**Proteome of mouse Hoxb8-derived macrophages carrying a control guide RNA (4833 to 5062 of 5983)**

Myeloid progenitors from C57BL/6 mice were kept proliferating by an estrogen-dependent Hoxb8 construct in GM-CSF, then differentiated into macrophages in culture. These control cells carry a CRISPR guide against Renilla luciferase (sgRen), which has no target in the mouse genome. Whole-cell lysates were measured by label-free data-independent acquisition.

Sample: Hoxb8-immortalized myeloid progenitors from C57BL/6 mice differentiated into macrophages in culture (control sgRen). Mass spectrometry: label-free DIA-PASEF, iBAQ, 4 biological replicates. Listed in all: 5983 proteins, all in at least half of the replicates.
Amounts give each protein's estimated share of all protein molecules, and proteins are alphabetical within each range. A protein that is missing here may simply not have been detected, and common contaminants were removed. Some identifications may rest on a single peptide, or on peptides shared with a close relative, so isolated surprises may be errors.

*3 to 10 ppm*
Gene	Protein name
Aarsd1	Alanyl-tRNA editing protein Aarsd1
Abhd17a	Alpha/beta hydrolase domain-containing protein 17A
Accs	1-aminocyclopropane-1-carboxylate synthase-like protein 1
Adat2	tRNA-specific adenosine deaminase 2
Adat3	Probable inactive tRNA-specific adenosine deaminase-like protein 3
Afg2b	ATPase family gene 2 protein homolog B
Agpat2	1-acyl-sn-glycerol-3-phosphate acyltransferase beta
Alg12	Dol-P-Man:Man(7)GlcNAc(2)-PP-Dol alpha-1,6-mannosyltransferase
Alg3	Dol-P-Man:Man(5)GlcNAc(2)-PP-Dol alpha-1,3-mannosyltransferase
Alkbh7	Alpha-ketoglutarate-dependent dioxygenase alkB homolog 7, mitochondrial
Ankrd40	Ankyrin repeat domain-containing protein 40
Apba3	Amyloid-beta A4 precursor protein-binding family A member 3
Aph1a	Gamma-secretase subunit APH-1A
Aplf	Aprataxin and PNK-like factor
Appbp2	Amyloid protein-binding protein 2
Asxl2	ASXL transcriptional regulator 2
Atg16l2	Protein Atg16l2
Aven	Cell death regulator Aven
B4galt5	Beta-1,4-galactosyltransferase 5
B4gat1	Beta-1,4-glucuronyltransferase 1
Braf	Serine/threonine-protein kinase B-raf
Bud13	BUD13 homolog
C4b	Complement C4-B
Capn5	Calpain-5
Casc3	Protein CASC3
Ccdc12	Coiled-coil domain-containing protein 12
Ccdc126	Coiled-coil domain-containing protein 126
Ccdc71l	Coiled-coil domain containing 71 like
Ccl2	C-C motif chemokine 2
Ccnl2	Cyclin-L2
Ccr5	C-C chemokine receptor type 5
Cdc42ep2	Cdc42 effector protein 2
Cdyl2	Chromodomain Y-like protein 2
Clec4a3	C-type lectin domain family 4, member a3
Clk4	Dual specificity protein kinase CLK4
Cmss1	Protein CMSS1
Cnst	Consortin
Crtc2	CREB-regulated transcription coactivator 2
Csf2rb	Cytokine receptor common subunit beta
Csnk1e	Casein kinase I isoform epsilon
Cstf2t	Cleavage stimulation factor subunit 2 tau variant
Dalrd3	DALR anticodon-binding domain-containing protein 3
Dcaf1	DDB1- and CUL4-associated factor 1
Dcaf10	DDB1- and CUL4-associated factor 10
Ddx10	Probable ATP-dependent RNA helicase DDX10
Ddx49	Probable ATP-dependent RNA helicase DDX49
Ddx50	ATP-dependent RNA helicase DDX50
Desi1	Desumoylating isopeptidase 1
Dgkd	Diacylglycerol kinase delta
Dhx57	Putative ATP-dependent RNA helicase DHX57
Dhx8	ATP-dependent RNA helicase DHX8
Dis3l	DIS3-like exonuclease 1
Dnajb9	DnaJ homolog subfamily B member 9
Dpp4	Dipeptidyl peptidase 4
Dse	Dermatan-sulfate epimerase
Dtna	Dystrobrevin
Dusp19	protein-tyrosine-phosphatase
Ebi3	Interleukin-27 subunit beta
Elovl7	Very long chain fatty acid elongase 7
Emilin1	EMILIN-1
Epg5	Ectopic P granules protein 5 homolog
Epm2aip1	EPM2A-interacting protein 1
Exd2	Exonuclease 3'-5' domain-containing protein 2
Fam118a	Protein FAM118A
Fam174a	Membrane protein FAM174A
Fbxo30	F-box only protein 30
Fchsd1	F-BAR and double SH3 domains protein 1
Fem1aa	Protein fem-1 homolog A-A
Fhip2b	FHF complex subunit HOOK-interacting protein 2B
Fkbp6	Inactive peptidyl-prolyl cis-trans isomerase FKBP6
Fra10ac1	Protein FRA10AC1 homolog
Gemin2	Gem-associated protein 2
Gemin8	Gem-associated protein 8
Gigyf1	GRB10-interacting GYF protein 1
Gins2	DNA replication complex GINS protein PSF2
Gmeb1	Glucocorticoid modulatory element-binding protein 1
Gna11	Guanine nucleotide-binding protein subunit alpha-11
Gpr89	Golgi pH regulator
Gpsm1	G-protein-signaling modulator 1
Gramd1a	Protein Aster-A
Haus2	HAUS augmin-like complex subunit 2
Hbb-y	Hemoglobin subunit epsilon-Y2
Heca	Hdc homolog, cell cycle regulator
Hectd4	HECT domain E3 ubiquitin protein ligase 4
Hus1	Checkpoint protein HUS1
Ifnar2	Interferon alpha/beta receptor 2
Il1rap	Interleukin-1 receptor accessory protein
Incenp	Inner centromere protein
Ip6k1	Inositol hexakisphosphate kinase 1
Itgam	Integrin alpha-M
Katnb1	Katanin p80 WD40 repeat-containing subunit B1
Kdm5c	Lysine-specific demethylase 5C
Kif22	Kinesin-like protein KIF22
Klhl11	Kelch-like protein 11
Klhl22	Kelch-like protein 22
Klk1b11	Kallikrein 1-related peptidase b11
Lmbrd2	G-protein coupled receptor-associated protein LMBRD2
Lrrc75a	Leucine-rich repeat-containing protein 75A
Lysmd1	LysM and putative peptidoglycan-binding domain-containing protein 1
Lztr1	Leucine-zipper-like transcriptional regulator 1
Malsu1	Mitochondrial assembly of ribosomal large subunit protein 1
Map3k1	Mitogen-activated protein kinase kinase kinase 1
Map3k11	Mitogen-activated protein kinase kinase kinase 11
Marcks	Myristoylated alanine-rich C-kinase substrate
Mbtps2	Membrane-bound transcription factor site-2 protease
Mcm3ap	Germinal-center associated nuclear protein
Metap1d	Methionine aminopeptidase 1D, mitochondrial
Mib2	E3 ubiquitin-protein ligase MIB2
Mmaa	Methylmalonic aciduria type A homolog, mitochondrial
Mphosph6	M-phase phosphoprotein 6
Mpv17l2	Mpv17-like protein 2
Mrgbp	MRG/MORF4L-binding protein
Mtatp6	ATP synthase F(0) complex subunit a
Mtg1	Mitochondrial ribosome-associated GTPase 1
Mtrfr	Mitochondrial translation release factor in rescue
Muc13	Mucin-13
Myl6b	Myosin light chain 6B
Ndst1	Bifunctional heparan sulfate N-deacetylase/N-sulfotransferase 1
Ndst2	Bifunctional heparan sulfate N-deacetylase/N-sulfotransferase 2
Nfrkb	Nuclear factor related to kappa-B-binding protein
Nlrp10	NACHT, LRR and PYD domains-containing protein 10
Noct	Nocturnin
Nol4l	Nucleolar protein 4-like
Notch1	Neurogenic locus notch homolog protein 1
Nus1	Dehydrodolichyl diphosphate synthase complex subunit Nus1
Orc1	Origin recognition complex subunit 1
Orc3	Origin recognition complex subunit 3
Pals2	Protein PALS2
Pan2	PAN2-PAN3 deadenylation complex catalytic subunit Pan2
Pank3	Pantothenate kinase 3
Pcm1	Pericentriolar material 1 protein
Pdha2	Pyruvate dehydrogenase E1 component subunit alpha, testis-specific form, mitochondrial
Phc2	Polyhomeotic-like protein 2
Phf2	Lysine-specific demethylase PHF2
Phf3	PHD finger protein 3
Phospho2	Pyridoxal phosphate phosphatase PHOSPHO2
Phyh	Phytanoyl-CoA dioxygenase, peroxisomal
Pnkd	Paroxysmal nonkinesiogenic dyskinesia
Pole2	DNA polymerase epsilon subunit 2
Polr1b	DNA-directed RNA polymerase I subunit RPA2
Polr1f	DNA-directed RNA polymerase I subunit RPA43
Polr1g	DNA-directed RNA polymerase I subunit RPA34
Polr3b	DNA-directed RNA polymerase III subunit RPC2
Polr3c	DNA-directed RNA polymerase III subunit RPC3
Polr3k	DNA-directed RNA polymerase III subunit RPC10
Prelid1	PRELI domain-containing protein 1, mitochondrial
Ptdss2	Phosphatidylserine synthase 2
Q8K207	Uncharacterized protein C1orf21 homolog
R3hcc1l	Coiled-coil domain-containing protein R3HCC1L
Rab20	Ras-related protein Rab-20
Raet1e	Retinoic acid early-inducible protein 1-epsilon
Rbfa	Putative ribosome-binding factor A, mitochondrial
Rbl1	Retinoblastoma-like protein 1
Rgs1	Regulator of G-protein signaling 1
Rhbdd2	Rhomboid domain-containing protein 2
Rilp	Rab-interacting lysosomal protein
Rlig1	RNA ligase 1
Rnf121	E3 ubiquitin ligase Rnf121
Rnf166	E3 ubiquitin-protein ligase RNF166
Rnf6	E3 ubiquitin-protein ligase RNF6
Rpap1	RNA polymerase II-associated protein 1
Rusc1	AP-4 complex accessory subunit RUSC1
Scd2	Stearoyl-CoA desaturase 2
Sec14l4	SEC14-like protein 4
Senp8	Sentrin-specific protease 8
Serinc1	Serine incorporator 1
Setd6	N-lysine methyltransferase SETD6
Sipa1l3	Signal-induced proliferation-associated 1-like protein 3
Slc2a8	Solute carrier family 2, facilitated glucose transporter member 8
Slc35a1	CMP-sialic acid transporter
Slc7a5	Large neutral amino acids transporter small subunit 1
Slc7a6	Y+L amino acid transporter 2
Slc7a8	Large neutral amino acids transporter small subunit 2
Smox	Spermine oxidase
Smug1	Single-strand selective monofunctional uracil DNA glycosylase
Smyd2	N-lysine methyltransferase SMYD2
Spp2	Secreted phosphoprotein 24
Spred1	Sprouty-related, EVH1 domain-containing protein 1
Sqle	Squalene monooxygenase
Stfa2	Stefin-2
Suox	Sulfite oxidase, mitochondrial
Tada2b	Transcriptional adapter
Tbc1d22b	TBC1 domain family, member 22B
Tbrg1	Transforming growth factor beta regulator 1
Tcp11l2	T-complex protein 11-like protein 2
Tecpr2	Tectonin beta-propeller repeat containing 2
Telo2	Telomere length regulation protein TEL2 homolog
Terf2ip	Telomeric repeat-binding factor 2-interacting protein 1
Tfdp1	Transcription factor Dp-1
Ticam1	TIR domain-containing adapter molecule 1
Ticam2	TIR domain-containing adapter molecule 2
Timmdc1	Complex I assembly factor TIMMDC1, mitochondrial
Tlk2	Tousled-like kinase 2 (Arabidopsis)
Tmco6	Transmembrane and coiled-coil domain-containing protein 6
Tmem101	Transmembrane protein 101
Tmem123	Porimin
Tmem129	E3 ubiquitin-protein ligase TM129
Tmem175	Endosomal/lysosomal proton channel TMEM175
Tmem86a	Lysoplasmalogenase TMEM86A
Tmsb15l	Thymosin beta 15b like
Tnfrsf14	Tumor necrosis factor receptor superfamily, member 14 (herpesvirus entry mediator)
Tnfrsf1a	Tumor necrosis factor receptor superfamily member 1A
Tnfrsf23	Tumor necrosis factor receptor superfamily member 23
Tomm7	Mitochondrial import receptor subunit TOM7 homolog
Trim27	Zinc finger protein RFP
Trp53rka	non-specific serine/threonine protein kinase
Ttc33	Tetratricopeptide repeat protein 33
Tubb2b	Tubulin beta-2B chain
Tubb5	Tubulin, beta 5 class I
Txlng	Gamma-taxilin
Txnl4b	Thioredoxin-like protein 4B
Tyw1	S-adenosyl-L-methionine-dependent tRNA 4-demethylwyosine synthase TYW1
Ube3b	Ubiquitin-protein ligase E3B
Ubtd1	Ubiquitin domain-containing protein 1
Usp30	Ubiquitin carboxyl-terminal hydrolase 30
Usp38	Ubiquitin carboxyl-terminal hydrolase 38
Utp23	rRNA-processing protein UTP23 homolog
Vav2	Guanine nucleotide exchange factor VAV2
Wdr20	WD repeat domain 20
Wwp1	NEDD4-like E3 ubiquitin-protein ligase WWP1
Xylb	Xylulose kinase
Zc3h7b	Zinc finger CCCH type containing 7B
Zdhhc7	Palmitoyltransferase ZDHHC7
Zfand3	AN1-type zinc finger protein 3
Zfp36l1	mRNA decay activator protein ZFP36L1
Zgpat	Zinc finger CCCH-type with G patch domain-containing protein
Znf143	Zinc finger protein 143
Znf516	Zinc finger protein 516
Znf771	Zinc finger protein 771
Znf787	Zinc finger protein 787